Title: Plasmodium falciparum gametocytes lacking GID1 compared with wild type (rows 1–162 of 325)

GID1 (a RanBPM-like scaffold) is a core subunit of the GID/CTLH complex, an E3 ubiquitin ligase that marks selected proteins for degradation. Plasmodium falciparum parasites with GID1 deleted were induced to form gametocytes in human red blood cells, and whole-cell lysates were compared with wild type. Loss of the complex arrests gametocyte development and blocks transmission to mosquitoes.

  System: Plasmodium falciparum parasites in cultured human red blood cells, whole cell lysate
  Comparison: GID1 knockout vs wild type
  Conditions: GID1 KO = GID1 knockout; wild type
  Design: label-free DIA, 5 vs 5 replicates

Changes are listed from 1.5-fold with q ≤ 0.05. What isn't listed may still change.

Of 4229 proteins compared, 122 were higher and 203 lower in “GID1 KO” than in “wild type”.

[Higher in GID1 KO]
  PF3D7_1339800, Mitotic-spindle organizing protein 1, putative | 2.8x, 5/5 agree
  PF3D7_1034300, Thioredoxin-like associated protein 2, putative | 2.7x, 5/5 agree
  PF3D7_1454100, tRNA-intron lyase | 2.4x, 3/3 agree
  PF3D7_1002400.1, Transformer-2 protein homolog beta, putative | 2.3x, 5/5 agree
  PF3D7_0401900, Acyl-CoA synthetase | 2.3x, 5/5 agree
  PF3D7_1475000, Mediator of RNA polymerase II transcription subunit 31 | 2.3x, 4/4 agree
  PF3D7_1475800, Uncharacterized protein | 2.2x, 5/5 agree
  PF3D7_0612200, Leucine-rich repeat protein | 2.1x, 5/5 agree
  MCA3, Metacaspase-3 | 2.1x, 5/5 agree
  PF3D7_0215200, Uncharacterized protein | 2x, 5/5 agree
  PF3D7_0314700, RING finger protein RNF1 | 2x, 5/5 agree
  PF3D7_1428400, WD and tetratricopeptide repeats protein 1, putative | 2x, 5/5 agree
  PF3D7_1461800, Uncharacterized protein | 2x, 5/5 agree
  PF3D7_1345600, Inner membrane complex protein | 2x, 5/5 agree
  PF3D7_0812500, Peptidylprolyl isomerase | 1.9x, 5/5 agree
  PF3D7_1403600, Selenoprotein | 1.9x, 4/5 agree
  PF3D7_0616500, TRAP-like protein | 1.9x, 5/5 agree
  PF3D7_0406500, NYN domain-containing protein, putative | 1.9x, 5/5 agree
  PF3D7_1438800, OST-HTH associated domain protein, putative | 1.9x, 5/5 agree
  PF3D7_1227700, Uncharacterized protein | 1.9x, 5/5 agree
  PF3D7_1447800, Calponin homology domain-containing protein, putative | 1.8x, 5/5 agree
  PF3D7_1141300, PH domain-containing protein | 1.8x, 5/5 agree
  PF3D7_1210300, Proteasome assembly chaperone 4 | 1.8x, 5/5 agree
  PF3D7_0704000, Uncharacterized protein | 1.8x, 5/5 agree
  PF3D7_0216500, WD repeat-containing protein | 1.8x, 5/5 agree
  ARG, Arginase | 1.8x, 5/5 agree
  PF3D7_0424900, PRESAN domain-containing protein | 1.8x, 5/5 agree
  PF3D7_0510300, Stripes inner membrane complex protein, putative | 1.8x, 5/5 agree
  PF3D7_1435600, Uncharacterized protein | 1.8x, 5/5 agree
  PF3D7_0907500, Stripes inner membrane complex protein | 1.8x, 5/5 agree
  PF3D7_1460500, Uncharacterized protein | 1.8x, 5/5 agree
  PF3D7_0729100, Allantoicase | 1.8x, 5/5 agree
  PF3D7_1456000, AP2 domain transcription factor, putative | 1.8x, 5/5 agree
  PF3D7_0312900, Uncharacterized protein | 1.7x, 5/5 agree
  PF3D7_0105700, Asparagine-rich antigen Pfa35-2 | 1.7x, 5/5 agree
  PF3D7_1315300, Uncharacterized protein | 1.7x, 5/5 agree
  PF3D7_0927200, Zinc finger protein, putative | 1.7x, 5/5 agree
  PF3D7_1358500, Zinc finger protein, putative | 1.7x, 5/5 agree
  PF3D7_0937200, Lysophospholipase, putative | 1.7x, 5/5 agree
  PF3D7_1416600, Uncharacterized protein | 1.7x, 5/5 agree
  PF3D7_1323000, (3R)-hydroxymyristoyl-[acyl-carrier-protein] dehydratase | 1.7x, 5/5 agree
  PF3D7_0500900, Serine/threonine protein kinase, FIKK family | 1.7x, 5/5 agree
  PF3D7_0806100, Uncharacterized protein | 1.7x, 5/5 agree
  PF3D7_1131600, Kelch domain-containing protein, putative | 1.7x, 5/5 agree
  PF3D7_1211400, Heat shock protein DNAJ homologue Pfj4 | 1.7x, 5/5 agree
  PF3D7_1131300, Uncharacterized protein | 1.7x, 5/5 agree
  PF3D7_0720700, Phosphoinositide-binding protein, putative | 1.7x, 5/5 agree
  PF3D7_0502100, HCNGP-like protein | 1.7x, 5/5 agree
  PF3D7_0910200, Uncharacterized protein | 1.7x, 5/5 agree
  PF3D7_1362700, Uncharacterized protein | 1.7x, 5/5 agree
  PF3D7_1445800, SSD domain-containing protein | 1.7x, 5/5 agree
  PF3D7_0924400, Uncharacterized protein | 1.7x, 5/5 agree
  PF3D7_0322200, Uncharacterized protein | 1.7x, 5/5 agree
  PF3D7_1473700, Nucleoporin NUP116/NSP116, putative | 1.7x, 5/5 agree
  PF3D7_0513600, Deoxyribodipyrimidine photo-lyase, putative | 1.7x, 5/5 agree
  PF3D7_0321500, Peptidase, putative | 1.7x, 5/5 agree
  PF3D7_1449100, CLASP domain-containing protein, putative | 1.7x, 5/5 agree
  PF3D7_0307300, Microtubule-associated protein RP/EB family, putative | 1.7x, 5/5 agree
  PF3D7_1015000, FAD synthetase, putative | 1.7x, 5/5 agree
  PF3D7_0410500, Uncharacterized protein | 1.6x, 5/5 agree
  PF3D7_1004400, RNA-binding protein, putative | 1.6x, 5/5 agree
  PF3D7_1467600, Uncharacterized protein | 1.6x, 5/5 agree
  PF3D7_1466700, 60S ribosome subunit biogenesis protein NIP7 homolog | 1.6x, 5/5 agree
  PF3D7_1407700, Uncharacterized protein | 1.6x, 5/5 agree
  PF3D7_0303900, Phosphatidylethanolamine-binding protein, putative | 1.6x, 5/5 agree
  MAL7P1.13, Uncharacterized protein | 1.6x, 5/5 agree
  PF3D7_1470300, Uncharacterized protein | 1.6x, 4/5 agree
  PF3D7_1117900, Uncharacterized protein | 1.6x, 5/5 agree
  PF3D7_0307700, Uncharacterized protein | 1.6x, 5/5 agree
  PF3D7_1009000, Diphthine methyl ester synthase | 1.6x, 5/5 agree
  PF3D7_0823500, Inner membrane complex protein 1i, putative | 1.6x, 5/5 agree
  PF3D7_0929300, Uncharacterized protein | 1.6x, 5/5 agree
  PF3D7_1345900, Kinetochore protein SPC25 | 1.6x, 5/5 agree
  PF3D7_0604500, GYF domain-containing protein | 1.6x, 5/5 agree
  PF3D7_0933500, Gamma-tubulin complex component, putative | 1.6x, 5/5 agree
  PF3D7_1210600, Kelch domain-containing protein | 1.6x, 5/5 agree
  PF3D7_1147800.1, Membrane associated erythrocyte binding-like protein | 1.6x, 5/5 agree
  PF3D7_1415400, Btz domain-containing protein | 1.6x, 5/5 agree
  PF3D7_1460000, Biotin--protein ligase 2 | 1.6x, 5/5 agree
  PF3D7_0619300, Uncharacterized protein | 1.6x, 5/5 agree
  PF3D7_1340000, Secreted ookinete protein, putative | 1.6x, 5/5 agree

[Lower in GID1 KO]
  PF3D7_1014300, SPRY domain-containing protein, putative | 5.3x, 5/5 agree
  PF3D7_1303900, Sld5 domain-containing protein | 4.8x, 5/5 agree
  PF3D7_1035000, U2 snRNA/tRNA pseudouridine synthase, putative | 4.8x, 2/2 agree
  PF3D7_1355100, DNA helicase | 4.3x, 5/5 agree
  PF3D7_1417800, DNA replication licensing factor MCM2 | 4.2x, 5/5 agree
  MCM7, DNA replication licensing factor MCM7 | 4x, 5/5 agree
  PF3D7_1335500, DNA replication complex GINS protein, putative | 4x, 5/5 agree
  PF3D7_0518600, WD repeat-containing protein 26, putative | 3.9x, 5/5 agree
  PF3D7_1336400, RanBPM and CLTH-like protein, putative | 3.8x, 5/5 agree
  PF3D7_0527000, DNA replication licensing factor MCM3, putative | 3.7x, 5/5 agree
  PF3D7_1317100, DNA helicase | 3.7x, 5/5 agree
  PF3D7_1211700, DNA helicase | 3.7x, 5/5 agree
  PF3D7_0728600, RING zinc finger protein, putative | 3.6x, 5/5 agree
  PF3D7_1404200, Uncharacterized protein | 3.5x, 5/5 agree
  PF3D7_1205600, Tetratricopeptide repeat protein, putative | 3.3x, 5/5 agree
  PFS47, Female gametocyte surface protein P47 | 3.2x, 5/5 agree
  PF3D7_1135600, Condensin-2 complex subunit D3, putative | 3x, 5/5 agree
  PF3D7_0706700, DNA mismatch repair protein MSH2, putative | 2.9x, 5/5 agree
  PF3D7_0204000, Condensin-2 complex subunit H2, putative | 2.9x, 5/5 agree
  PF3D7_1435100, Ribonuclease H2 subunit B, putative | 2.8x, 4/4 agree
  PF3D7_1330500, CTLH domain-containing protein, putative | 2.7x, 5/5 agree
  PF3D7_0925600, Protein yippee-like | 2.7x, 5/5 agree
  PF3D7_1139500.1, AAA family ATPase, putative | 2.7x, 5/5 agree
  PF3D7_1102700, Early transcribed membrane protein 11.1 | 2.6x, 2/2 agree
  PF3D7_1328600, Uncharacterized protein | 2.6x, 5/5 agree
  PF3D7_0608400, Uncharacterized protein | 2.5x, 5/5 agree
  PF3D7_0724400, Mitochondrial import inner membrane translocase subunit TIM14, putative | 2.5x, 5/5 agree
  PF3D7_0109100, LCCL domain-containing protein | 2.5x, 5/5 agree
  PF3D7_1032200, Uncharacterized protein | 2.5x, 5/5 agree
  PIMMS43, Ookinete surface protein PIMMS43 | 2.5x, 5/5 agree
  PCNA1, Proliferating cell nuclear antigen 1 | 2.4x, 5/5 agree
  PF3D7_0417000, Uncharacterized protein | 2.4x, 5/5 agree
  PF3D7_1455800, LCCL domain-containing protein | 2.3x, 5/5 agree
  PF3D7_1475500, LCCL domain-containing protein | 2.3x, 5/5 agree
  PF3D7_1011500, Uncharacterized protein | 2.3x, 5/5 agree
  PF3D7_1354000, Uncharacterized protein | 2.3x, 5/5 agree
  PF3D7_1251000, HSP20-like chaperone, putative | 2.3x, 5/5 agree
  PF3D7_1130800, Armadillo repeat protein PF16, putative | 2.3x, 5/5 agree
  PF3D7_1407000, LCCL/lectin adhesive-like protein 1 | 2.3x, 5/5 agree
  PF3D7_0508400, DUF667 domain-containing protein | 2.3x, 5/5 agree
  PF3D7_1435300, Glutamate synthase | 2.3x, 5/5 agree
  PF3D7_0110700, Chromatin assembly factor 1 protein WD40 domain, putative | 2.3x, 5/5 agree
  PF3D7_0729800, Dynein light chain, putative | 2.3x, 5/5 agree
  PF3D7_0913800, Uncharacterized protein | 2.2x, 5/5 agree
  PF3D7_1031000, Ookinete surface protein P25 | 2.2x, 5/5 agree
  PF3D7_0513700, Secreted ookinete protein, putative | 2.2x, 5/5 agree
  PF3D7_1128200, Multiprotein-bridging factor 1, putative | 2.2x, 5/5 agree
  PF3D7_0202700, Octaprenyl pyrophosphate synthase | 2.2x, 5/5 agree
  PF3D7_1250000, rRNA-processing protein FCF2, putative | 2.1x, 5/5 agree
  PF3D7_1304100, DNA ligase | 2.1x, 5/5 agree
  PF3D7_0631000, Tetratricopeptide repeat protein, putative | 2.1x, 5/5 agree
  PF3D7_0411900, DNA polymerase | 2.1x, 5/5 agree
  PF3D7_0604900, Uncharacterized protein | 2.1x, 5/5 agree
  PF3D7_0915200, Ribonuclease H2 subunit C, putative | 2.1x, 5/5 agree
  PF3D7_1322300, BRCT domain-containing protein | 2.1x, 5/5 agree
  PF3D7_1475700, Tubulin epsilon chain, putative | 2.1x, 5/5 agree
  PF3D7_0818700, DNA helicase, putative | 2.1x, 5/5 agree
  PF3D7_1231800, Asparagine-rich protein, putative | 2.1x, 4/5 agree
  PF3D7_1017000, DNA polymerase | 2.1x, 5/5 agree
  PF3D7_1345400, Uncharacterized protein | 2.1x, 5/5 agree
  PF3D7_0809250, Uncharacterized protein | 2x, 5/5 agree
  FEN1, Flap endonuclease 1 | 2x, 5/5 agree
  PF3D7_1451600, LCCL domain-containing protein | 2x, 5/5 agree
  PF3D7_1112600, ATPase, putative | 2x, 5/5 agree
  PF3D7_1359700, Uncharacterized protein | 2x, 5/5 agree
  PF3D7_1250100, Osmiophilic body protein G377 | 2x, 5/5 agree
  MAL13P1.96, Structural maintenance of chromosomes protein 2 | 2x, 5/5 agree
  PF3D7_1140200, Histone chaperone domain-containing protein | 2x, 5/5 agree
  PF3D7_1461500, Meiotic nuclear division protein 1, putative | 2x, 5/5 agree
  PF14_0257, Acidic leucine-rich nuclear phosphoprotein 32-related protein | 2x, 5/5 agree
  PF3D7_0219400.1, Ribosome associated membrane protein RAMP4, putative | 2x, 5/5 agree
  PF14_0366, DNA primase small subunit | 2x, 5/5 agree
  PF3D7_0505500, DNA mismatch repair protein | 2x, 5/5 agree
  PF3D7_1366400, Rhoptry protein RHOP148 | 2x, 5/5 agree
  PF3D7_1448200, Condensin-2 complex subunit G2, putative | 1.9x, 5/5 agree
  PF3D7_0315700, Uncharacterized protein | 1.9x, 5/5 agree
  PF3D7_1326200, Uncharacterized protein | 1.9x, 3/3 agree
  PF3D7_1413000, Myb-like domain-containing protein | 1.9x, 5/5 agree
  PF3D7_1137600, Uncharacterized protein | 1.9x, 5/5 agree
  PF3D7_1020600, Uncharacterized protein | 1.9x, 5/5 agree
  PF3D7_1113100, Protein tyrosine phosphatase | 1.9x, 5/5 agree

Many proteins that are lower in the knockout are DNA replication and chromosome maintenance factors: MCM2, MCM3, MCM7, a GINS subunit, condensin-2 subunits and MSH2. Male gametocytes need these to replicate their genome rapidly during gamete formation. The RanBPM-like protein, most likely GID1 itself, is reduced, and so are other CTLH components (a WDR26-like protein, a CTLH domain protein and a yippee-like protein), consistent with a destabilised complex.